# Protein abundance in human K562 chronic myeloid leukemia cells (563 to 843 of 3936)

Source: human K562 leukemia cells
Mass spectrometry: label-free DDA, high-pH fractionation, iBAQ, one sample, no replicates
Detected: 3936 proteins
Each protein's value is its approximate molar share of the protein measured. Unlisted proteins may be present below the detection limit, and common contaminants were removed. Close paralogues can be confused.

| gene name | accession | name | abundance (%) |
| --- | --- | --- | --- |
| ERP44 | Q9BS26 | Endoplasmic reticulum resident protein 44 | 0.026 |
| LYRM4 | Q9HD34 | LYR motif-containing protein 4 | 0.026 |
| PPP2R1A | P30153 | Serine/threonine-protein phosphatase 2A 65 kDa regulatory subunit A alpha isoform | 0.026 |
| EIF3M | Q7L2H7 | Eukaryotic translation initiation factor 3 subunit M | 0.026 |
| GGH | Q92820 | Gamma-glutamyl hydrolase | 0.026 |
| PPIL3 | Q9H2H8 | Peptidyl-prolyl cis-trans isomerase-like 3 | 0.026 |
| GNAI2 | P04899 | Guanine nucleotide-binding protein G(i) subunit alpha-2 | 0.026 |
| CNDP2 | Q96KP4 | Cytosolic non-specific dipeptidase | 0.026 |
| CAPN1 | P07384 | Calpain-1 catalytic subunit | 0.026 |
| GLRX3 | O76003 | Glutaredoxin-3 | 0.026 |
| NDUFA8 | P51970 | NADH dehydrogenase [ubiquinone] 1 alpha subcomplex subunit 8 | 0.026 |
| RHOH | Q15669 | Rho-related GTP-binding protein RhoH | 0.026 |
| MAT2A | P31153 | S-adenosylmethionine synthase isoform type-2 | 0.026 |
| LLPH | Q9BRT6 | Protein LLP homolog | 0.026 |
| MTCH2 | Q9Y6C9 | Mitochondrial carrier homolog 2 | 0.026 |
| DBNL | Q9UJU6 | Drebrin-like protein | 0.025 |
| MACROH2A1 | O75367 | Core histone macro-H2A.1 | 0.025 |
| GARS1 | P41250 | Glycine--tRNA ligase | 0.025 |
| ACTR2 | P61160 | Actin-related protein 2 | 0.025 |
| UCHL5 | Q9Y5K5 | Ubiquitin carboxyl-terminal hydrolase isozyme L5 | 0.025 |
| COPS4 | Q9BT78 | COP9 signalosome complex subunit 4 | 0.025 |
| SRP68 | Q9UHB9 | Signal recognition particle subunit SRP68 | 0.025 |
| DDX39A | O00148 | ATP-dependent RNA helicase DDX39A | 0.025 |
| MESD | Q14696 | LRP chaperone MESD | 0.025 |
| MAPK1 | P28482 | Mitogen-activated protein kinase 1 | 0.025 |
| NOLC1 | Q14978 | Nucleolar and coiled-body phosphoprotein 1 | 0.025 |
| HDGF | P51858 | Hepatoma-derived growth factor | 0.025 |
| EIF4G1 | Q04637 | Eukaryotic translation initiation factor 4 gamma 1 | 0.025 |
| SEPTIN2 | Q15019 | Septin-2 | 0.025 |
| MCM6 | Q14566 | DNA replication licensing factor MCM6 | 0.025 |
| DLAT | P10515 | Dihydrolipoyllysine-residue acetyltransferase component of pyruvate dehydrogenase complex, mitochondrial | 0.025 |
| PSMC5 | P62195 | 26S proteasome regulatory subunit 8 | 0.024 |
| LYPLA1 | O75608 | Acyl-protein thioesterase 1 | 0.024 |
| HADHA | P40939 | Trifunctional enzyme subunit alpha, mitochondrial | 0.024 |
| IDH3A | P50213 | Isocitrate dehydrogenase [NAD] subunit alpha, mitochondrial | 0.024 |
| B4DH89 | B4DH89 | cDNA FLJ55560, highly similar to Retinal dehydrogenase 2 | 0.024 |
| CHCHD5 | Q9BSY4 | Coiled-coil-helix-coiled-coil-helix domain-containing protein 5 | 0.024 |
| TRA2A | Q13595 | Transformer-2 protein homolog alpha | 0.024 |
| ABCF2 | Q9UG63 | ATP-binding cassette sub-family F member 2 | 0.024 |
| CARHSP1 | Q9Y2V2 | Calcium-regulated heat-stable protein 1 | 0.024 |
| NAA15 | Q9BXJ9 | N-alpha-acetyltransferase 15, NatA auxiliary subunit | 0.024 |
| CIAO2B | Q9Y3D0 | Cytosolic iron-sulfur assembly component 2B | 0.024 |
| STK26 | Q9P289 | Serine/threonine-protein kinase 26 | 0.024 |
| NUP62 | P37198 | Nuclear pore glycoprotein p62 | 0.024 |
| IPO7 | O95373 | Importin-7 | 0.024 |
| ISOC1 | Q96CN7 | Isochorismatase domain-containing protein 1 | 0.024 |
| SDHA | P31040 | Succinate dehydrogenase [ubiquinone] flavoprotein subunit, mitochondrial | 0.024 |
| SNX8 | Q9Y5X2 | Sorting nexin-8 | 0.023 |
| JPT1 | Q9UK76 | Jupiter microtubule associated homolog 1 | 0.023 |
| ARPC5L | Q9BPX5 | Actin-related protein 2/3 complex subunit 5-like protein | 0.023 |
| ESD | P10768 | S-formylglutathione hydrolase | 0.023 |
| ANXA11 | P50995 | Annexin A11 | 0.023 |
| SPN | P16150 | Leukosialin | 0.023 |
| MYH9 | P35579 | Myosin-9 | 0.023 |
| UQCC3 | Q6UW78 | Ubiquinol-cytochrome-c reductase complex assembly factor 3 | 0.023 |
| SARS1 | P49591 | Serine--tRNA ligase, cytoplasmic | 0.023 |
| CLIC2 | O15247 | Chloride intracellular channel protein 2 | 0.023 |
| RHOG | P84095 | Rho-related GTP-binding protein RhoG | 0.023 |
| EPRS1 | P07814 | Bifunctional glutamate/proline--tRNA ligase | 0.023 |
| MRPS23 | Q9Y3D9 | Small ribosomal subunit protein mS23 | 0.023 |
| IQGAP1 | P46940 | Ras GTPase-activating-like protein IQGAP1 | 0.023 |
| ACTL6A | O96019 | Actin-like protein 6A | 0.023 |
| RAB14 | P61106 | Ras-related protein Rab-14 | 0.023 |
| PSMD2 | Q13200 | 26S proteasome non-ATPase regulatory subunit 2 | 0.023 |
| VPS26A | O75436 | Vacuolar protein sorting-associated protein 26A | 0.023 |
| PSMA3 | P25788 | Proteasome subunit alpha type-3 | 0.023 |
| DNAJC9 | Q8WXX5 | DnaJ homolog subfamily C member 9 | 0.023 |
| ATP2A2 | P16615 | Sarcoplasmic/endoplasmic reticulum calcium ATPase 2 | 0.023 |
| CSNK2A1 | P68400 | Casein kinase II subunit alpha | 0.022 |
| PDHA1 | P08559 | Pyruvate dehydrogenase E1 component subunit alpha, somatic form, mitochondrial | 0.022 |
| GOT1 | P17174 | Aspartate aminotransferase, cytoplasmic | 0.022 |
| CSNK2A2 | P19784 | Casein kinase II subunit alpha' | 0.022 |
| STX7 | O15400 | Syntaxin-7 | 0.022 |
| PSMD5 | Q16401 | 26S proteasome non-ATPase regulatory subunit 5 | 0.022 |
| U2AF1 | Q01081 | Splicing factor U2AF 35 kDa subunit | 0.022 |
| CPSF7 | Q8N684 | Cleavage and polyadenylation specificity factor subunit 7 | 0.022 |
| SEC13 | P55735 | Protein SEC13 homolog | 0.022 |
| FARSA | Q9Y285 | Phenylalanine--tRNA ligase alpha subunit | 0.022 |
| CERS2 | Q96G23 | Ceramide synthase 2 | 0.022 |
| LTA4H | P09960 | Leukotriene A-4 hydrolase | 0.022 |
| BZW2 | Q9Y6E2 | eIF5-mimic protein 1 | 0.022 |
| NAPA | P54920 | Alpha-soluble NSF attachment protein | 0.022 |
| CAVIN1 | Q6NZI2 | Caveolae-associated protein 1 | 0.022 |
| ACOT7 | O00154 | Cytosolic acyl coenzyme A thioester hydrolase | 0.022 |
| BID | P55957 | BH3-interacting domain death agonist | 0.022 |
| TMCO1 | Q9UM00 | Calcium load-activated calcium channel | 0.022 |
| DIABLO | Q9NR28 | Diablo IAP-binding mitochondrial protein | 0.022 |
| GLRX5 | Q86SX6 | Glutaredoxin-related protein 5, mitochondrial | 0.021 |
| DLST | P36957 | Dihydrolipoyllysine-residue succinyltransferase component of 2-oxoglutarate dehydrogenase complex, mitochondrial | 0.021 |
| PSMD14 | O00487 | 26S proteasome non-ATPase regulatory subunit 14 | 0.021 |
| BCAT1 | P54687 | Branched-chain-amino-acid aminotransferase, cytosolic | 0.021 |
| KARS1 | Q15046 | Lysine--tRNA ligase | 0.021 |
| EXOSC8 | Q96B26 | Exosome complex component RRP43 | 0.021 |
| CSK | P41240 | Tyrosine-protein kinase CSK | 0.021 |
| DNAJA2 | O60884 | DnaJ homolog subfamily A member 2 | 0.021 |
| SRI | P30626 | Sorcin | 0.021 |
| CYRIB | Q9NUQ9 | CYFIP-related Rac1 interactor B | 0.021 |
| ALYREF | Q86V81 | THO complex subunit 4 | 0.021 |
| EIF3A | Q14152 | Eukaryotic translation initiation factor 3 subunit A | 0.021 |
| HINT1 | P49773 | Adenosine 5'-monophosphoramidase HINT1 | 0.021 |
| SRPRB | Q9Y5M8 | Signal recognition particle receptor subunit beta | 0.021 |
| PRDX3 | P30048 | Thioredoxin-dependent peroxide reductase, mitochondrial | 0.021 |
| SNX3 | O60493 | Sorting nexin-3 | 0.021 |
| VAT1 | Q99536 | Synaptic vesicle membrane protein VAT-1 homolog | 0.021 |
| EXOSC7 | Q15024 | Exosome complex component RRP42 | 0.021 |
| HMBS | P08397 | Porphobilinogen deaminase | 0.021 |
| FKBP4 | Q02790 | Peptidyl-prolyl cis-trans isomerase FKBP4 | 0.021 |
| MCM3 | P25205 | DNA replication licensing factor MCM3 | 0.02 |
| BPNT1 | O95861 | 3'(2'),5'-bisphosphate nucleotidase 1 | 0.02 |
| SH3GL1 | Q99961 | Endophilin-A2 | 0.02 |
| NPEPPS | P55786 | Puromycin-sensitive aminopeptidase | 0.02 |
| DDB1 | Q16531 | DNA damage-binding protein 1 | 0.02 |
| PGRMC2 | O15173 | Membrane-associated progesterone receptor component 2 | 0.02 |
| FKBP2 | P26885 | Peptidyl-prolyl cis-trans isomerase FKBP2 | 0.02 |
| GLUD1 | P00367 | Glutamate dehydrogenase 1, mitochondrial | 0.02 |
| ACO2 | Q99798 | Aconitate hydratase, mitochondrial | 0.02 |
| EXOSC4 | Q9NPD3 | Exosome complex component RRP41 | 0.02 |
| ATP5PB | P24539 | ATP synthase peripheral stalk subunit b, mitochondrial | 0.02 |
| SUPT16H | Q9Y5B9 | FACT complex subunit SPT16 | 0.02 |
| AIFM1 | O95831 | Apoptosis-inducing factor 1, mitochondrial | 0.02 |
| PTPA | Q15257 | Serine/threonine-protein phosphatase 2A activator | 0.02 |
| SRP72 | O76094 | Signal recognition particle subunit SRP72 | 0.02 |
| DDX6 | P26196 | Probable ATP-dependent RNA helicase DDX6 | 0.02 |
| NDUFA6 | P56556 | NADH dehydrogenase [ubiquinone] 1 alpha subcomplex subunit 6 | 0.02 |
| LAP3 | P28838 | Cytosol aminopeptidase | 0.02 |
| BUB3 | O43684 | Mitotic checkpoint protein BUB3 | 0.019 |
| IGF2BP1 | Q9NZI8 | Insulin-like growth factor 2 mRNA-binding protein 1 | 0.019 |
| VPS35 | Q96QK1 | Vacuolar protein sorting-associated protein 35 | 0.019 |
| ALDOC | P09972 | Fructose-bisphosphate aldolase C | 0.019 |
| TMEM263 | Q8WUH6 | Transmembrane protein 263 | 0.019 |
| SKIC8 | Q9GZS3 | Superkiller complex protein 8 | 0.019 |
| CNBP | P62633 | CCHC-type zinc finger nucleic acid binding protein | 0.019 |
| CALU | O43852 | Calumenin | 0.019 |
| NSFL1C | Q9UNZ2 | NSFL1 cofactor p47 | 0.019 |
| COPS7B | Q9H9Q2 | COP9 signalosome complex subunit 7b | 0.019 |
| NOP10 | Q9NPE3 | H/ACA ribonucleoprotein complex subunit 3 | 0.019 |
| UCK2 | Q9BZX2 | Uridine-cytidine kinase 2 | 0.019 |
| NMT1 | P30419 | Glycylpeptide N-tetradecanoyltransferase 1 | 0.019 |
| MRPL23 | Q16540 | Large ribosomal subunit protein uL23m | 0.019 |
| UPF1 | Q92900 | Regulator of nonsense transcripts 1 | 0.019 |
| NOP56 | O00567 | Nucleolar protein 56 | 0.019 |
| MAP4 | P27816 | Microtubule-associated protein 4 | 0.019 |
| CDC123 | O75794 | Translation initiation factor eIF2 assembly protein | 0.019 |
| XPO1 | O14980 | Exportin-1 | 0.019 |
| QKI | Q96PU8 | KH domain-containing RNA-binding protein QKI | 0.019 |
| PPAT | Q06203 | Amidophosphoribosyltransferase | 0.019 |
| DAP3 | P51398 | Small ribosomal subunit protein mS29 | 0.019 |
| NAP1L4 | Q99733 | Nucleosome assembly protein 1-like 4 | 0.019 |
| RRM1 | P23921 | Ribonucleoside-diphosphate reductase large subunit | 0.019 |
| CAND1 | Q86VP6 | Cullin-associated NEDD8-dissociated protein 1 | 0.018 |
| UBE2M | P61081 | NEDD8-conjugating enzyme Ubc12 | 0.018 |
| LYAR | Q9NX58 | Cell growth-regulating nucleolar protein | 0.018 |
| HYOU1 | Q9Y4L1 | Hypoxia up-regulated protein 1 | 0.018 |
| ACLY | P53396 | ATP-citrate synthase | 0.018 |
| ATP6V1A | P38606 | V-type proton ATPase catalytic subunit A | 0.018 |
| MRPS22 | P82650 | Small ribosomal subunit protein mS22 | 0.018 |
| QARS1 | P47897 | Glutamine--tRNA ligase | 0.018 |
| SARNP | P82979 | SAP domain-containing ribonucleoprotein | 0.018 |
| HMGB3 | O15347 | High mobility group protein B3 | 0.018 |
| ECH1 | Q13011 | Delta(3,5)-Delta(2,4)-dienoyl-CoA isomerase, mitochondrial | 0.018 |
| CCAR2 | Q8N163 | Cell cycle and apoptosis regulator protein 2 | 0.018 |
| SF3A1 | Q15459 | Splicing factor 3A subunit 1 | 0.018 |
| PHPT1 | Q9NRX4 | 14 kDa phosphohistidine phosphatase | 0.018 |
| HCFC1 | P51610 | Host cell factor 1 | 0.018 |
| TIMM9 | Q9Y5J7 | Mitochondrial import inner membrane translocase subunit Tim9 | 0.018 |
| NIFK | Q9BYG3 | MKI67 FHA domain-interacting nucleolar phosphoprotein | 0.018 |
| DSTN | P60981 | Destrin | 0.018 |
| RRM2 | P31350 | Ribonucleoside-diphosphate reductase subunit M2 | 0.018 |
| DNAJB11 | Q9UBS4 | DnaJ homolog subfamily B member 11 | 0.018 |
| NAMPT | P43490 | Nicotinamide phosphoribosyltransferase | 0.018 |
| DDOST | P39656 | Dolichyl-diphosphooligosaccharide--protein glycosyltransferase 48 kDa subunit | 0.018 |
| ACSM3 | Q53FZ2 | Acyl-coenzyme A synthetase ACSM3, mitochondrial | 0.018 |
| MRTO4 | Q9UKD2 | mRNA turnover protein 4 homolog | 0.018 |
| IPO5 | O00410 | Importin-5 | 0.018 |
| UFC1 | Q9Y3C8 | Ubiquitin-fold modifier-conjugating enzyme 1 | 0.018 |
| PSMD6 | Q15008 | 26S proteasome non-ATPase regulatory subunit 6 | 0.018 |
| PGLS | O95336 | 6-phosphogluconolactonase | 0.018 |
| CTPS1 | P17812 | CTP synthase 1 | 0.018 |
| EZR | P15311 | Ezrin | 0.018 |
| XPO5 | Q9HAV4 | Exportin-5 | 0.017 |
| LRRC47 | Q8N1G4 | Leucine-rich repeat-containing protein 47 | 0.017 |
| EFHD2 | Q96C19 | EF-hand domain-containing protein D2 | 0.017 |
| UBXN1 | Q04323 | UBX domain-containing protein 1 | 0.017 |
| LONP1 | P36776 | Lon protease homolog, mitochondrial | 0.017 |
| TXNDC5 | Q8NBS9 | Thioredoxin domain-containing protein 5 | 0.017 |
| GNB2 | P62879 | Guanine nucleotide-binding protein G(I)/G(S)/G(T) subunit beta-2 | 0.017 |
| RPA1 | P27694 | Replication protein A 70 kDa DNA-binding subunit | 0.017 |
| TMED9 | Q9BVK6 | Transmembrane emp24 domain-containing protein 9 | 0.017 |
| LARP4B | Q92615 | La-related protein 4B | 0.017 |
| BCAS2 | O75934 | Pre-mRNA-splicing factor SPF27 | 0.017 |
| TXNDC17 | Q9BRA2 | Thioredoxin domain-containing protein 17 | 0.017 |
| ECHDC1 | Q9NTX5 | Ethylmalonyl-CoA decarboxylase | 0.017 |
| MRPS28 | Q9Y2Q9 | Small ribosomal subunit protein bS1m | 0.017 |
| GRPEL1 | Q9HAV7 | GrpE protein homolog 1, mitochondrial | 0.017 |
| EEF1E1 | O43324 | Eukaryotic translation elongation factor 1 epsilon-1 | 0.017 |
| TIMM50 | Q3ZCQ8 | Mitochondrial import inner membrane translocase subunit TIM50 | 0.017 |
| MEA1 | Q16626 | Male-enhanced antigen 1 | 0.017 |
| SNRNP200 | O75643 | U5 small nuclear ribonucleoprotein 200 kDa helicase | 0.017 |
| GFUS | Q13630 | GDP-L-fucose synthase | 0.017 |
| PSMA2 | P25787 | Proteasome subunit alpha type-2 | 0.017 |
| WDR1 | O75083 | WD repeat-containing protein 1 | 0.017 |
| RARS1 | P54136 | Arginine--tRNA ligase, cytoplasmic | 0.017 |
| GFM1 | Q96RP9 | Elongation factor G, mitochondrial | 0.016 |
| LARS1 | Q9P2J5 | Leucine--tRNA ligase, cytoplasmic | 0.016 |
| PSMC2 | P35998 | 26S proteasome regulatory subunit 7 | 0.016 |
| MSI2 | Q96DH6 | RNA-binding protein Musashi homolog 2 | 0.016 |
| BOP1 | Q14137 | Ribosome biogenesis protein BOP1 | 0.016 |
| TFAM | Q00059 | Transcription factor A, mitochondrial | 0.016 |
| PAFAH1B1 | P43034 | Platelet-activating factor acetylhydrolase IB subunit beta | 0.016 |
| SLC1A5 | Q15758 | Neutral amino acid transporter B(0) | 0.016 |
| GALK1 | P51570 | Galactokinase | 0.016 |
| CSDE1 | O75534 | Cold shock domain-containing protein E1 | 0.016 |
| GMNN | O75496 | Geminin | 0.016 |
| UBA2 | Q9UBT2 | SUMO-activating enzyme subunit 2 | 0.016 |
| HNRNPUL2 | Q1KMD3 | Heterogeneous nuclear ribonucleoprotein U-like protein 2 | 0.016 |
| SF3A3 | Q12874 | Splicing factor 3A subunit 3 | 0.016 |
| CBS | P35520 | Cystathionine beta-synthase | 0.016 |
| IARS1 | P41252 | Isoleucine--tRNA ligase, cytoplasmic | 0.016 |
| NUP93 | Q8N1F7 | Nuclear pore complex protein Nup93 | 0.016 |
| FAM162A | Q96A26 | Protein FAM162A | 0.016 |
| PITPNA | Q00169 | Phosphatidylinositol transfer protein alpha isoform | 0.016 |
| FBL | P22087 | rRNA 2'-O-methyltransferase fibrillarin | 0.016 |
| EIF5B | O60841 | Eukaryotic translation initiation factor 5B | 0.015 |
| METAP2 | P50579 | Methionine aminopeptidase 2 | 0.015 |
| ZYX | Q15942 | Zyxin | 0.015 |
| COX20 | Q5RI15 | Cytochrome c oxidase assembly protein COX20, mitochondrial | 0.015 |
| IDH2 | P48735 | Isocitrate dehydrogenase [NADP], mitochondrial | 0.015 |
| NDUFS5 | O43920 | NADH dehydrogenase [ubiquinone] iron-sulfur protein 5 | 0.015 |
| EIF1AX/EIF1AY | P47813 | Eukaryotic translation initiation factor 1A, X-chromosomal | 0.015 |
| XPR1 | Q9UBH6 | Solute carrier family 53 member 1 | 0.015 |
| SEPTIN6 | Q14141 | Septin-6 | 0.015 |
| DDX1 | Q92499 | ATP-dependent RNA helicase DDX1 | 0.015 |
| ABCF1 | Q8NE71 | ATP-binding cassette sub-family F member 1 | 0.015 |
| PLIN3 | O60664 | Perilipin-3 | 0.015 |
| ATAD3A | Q9NVI7 | ATPase family AAA domain-containing protein 3A | 0.015 |
| RDH11 | Q8TC12 | Retinol dehydrogenase 11 | 0.015 |
| FAF1 | Q9UNN5 | FAS-associated factor 1 | 0.015 |
| CCDC12 | Q8WUD4 | Coiled-coil domain-containing protein 12 | 0.015 |
| MTDH | Q86UE4 | Protein LYRIC | 0.015 |
| EMD | P50402 | Emerin | 0.015 |
| SF3B6 | Q9Y3B4 | Splicing factor 3B subunit 6 | 0.015 |
| SNU13 | P55769 | NHP2-like protein 1 | 0.015 |
| CRYZ | Q08257 | Quinone oxidoreductase | 0.015 |
| ECI1 | P42126 | Enoyl-CoA delta isomerase 1, mitochondrial | 0.015 |
| SRSF11 | Q05519 | Serine/arginine-rich splicing factor 11 | 0.015 |
| CTSC | P53634 | Dipeptidyl peptidase 1 | 0.015 |
| PAK2 | Q13177 | Serine/threonine-protein kinase PAK 2 | 0.015 |
| COPS2 | P61201 | COP9 signalosome complex subunit 2 | 0.015 |
| HDAC1 | Q13547 | Histone deacetylase 1 | 0.015 |
| GTF2F1 | P35269 | General transcription factor IIF subunit 1 | 0.015 |
| UBAP2L | Q14157 | Ubiquitin-associated protein 2-like | 0.015 |
| NUDT1 | P36639 | Oxidized purine nucleoside triphosphate hydrolase | 0.015 |
| DNM2 | P50570 | Dynamin-2 | 0.015 |
| TAF10 | Q12962 | Transcription initiation factor TFIID subunit 10 | 0.015 |
| GNL3 | Q9BVP2 | Guanine nucleotide-binding protein-like 3 | 0.015 |
| API5 | Q9BZZ5 | Apoptosis inhibitor 5 | 0.015 |
| GSR | P00390 | Glutathione reductase, mitochondrial | 0.015 |
| EMG1 | Q92979 | Ribosomal RNA small subunit methyltransferase NEP1 | 0.014 |
| ATP6V1E1/ATP6V1E2 | P36543 | V-type proton ATPase subunit E 1 | 0.014 |
| PNPO | Q9NVS9 | Pyridoxine-5'-phosphate oxidase | 0.014 |
| G3BP2 | Q9UN86 | Ras GTPase-activating protein-binding protein 2 | 0.014 |
| NUP214 | P35658 | Nuclear pore complex protein Nup214 | 0.014 |
| KPNA4 | O00629 | Importin subunit alpha-3 | 0.014 |
| FLOT2 | Q14254 | Flotillin-2 | 0.014 |
| NOP16 | Q9Y3C1 | Nucleolar protein 16 | 0.014 |
| GADD45GIP1 | Q8TAE8 | Large ribosomal subunit protein mL64 | 0.014 |
| ATP6V1B2 | P21281 | V-type proton ATPase subunit B, brain isoform | 0.014 |
| COPB1 | P53618 | Coatomer subunit beta | 0.014 |
| SLC25A13 | Q9UJS0 | Electrogenic aspartate/glutamate antiporter SLC25A13, mitochondrial | 0.014 |
| TUBB8/TUBB8B | Q3ZCM7 | Tubulin beta-8 chain | 0.014 |
| NCBP1 | Q09161 | Nuclear cap-binding protein subunit 1 | 0.014 |
| RAB27A | P51159 | Ras-related protein Rab-27A | 0.014 |
| SNRNP40 | Q96DI7 | U5 small nuclear ribonucleoprotein 40 kDa protein | 0.014 |
| CAD | P27708 | Multifunctional protein CAD | 0.014 |
| LEF1 | Q9UJU2 | Lymphoid enhancer-binding factor 1 | 0.014 |
| H1-5 | P16401 | Histone H1.5 | 0.014 |
| RPL27 | P61353 | Large ribosomal subunit protein eL27 | 0.014 |
| RAD23B | P54727 | UV excision repair protein RAD23 homolog B | 0.014 |
| FKBP8 | Q14318 | Peptidyl-prolyl cis-trans isomerase FKBP8 | 0.014 |
| BTF3 | P20290 | Transcription factor BTF3 | 0.014 |
| TUBB2B/TUBB2A | Q9BVA1 | Tubulin beta-2B chain | 0.014 |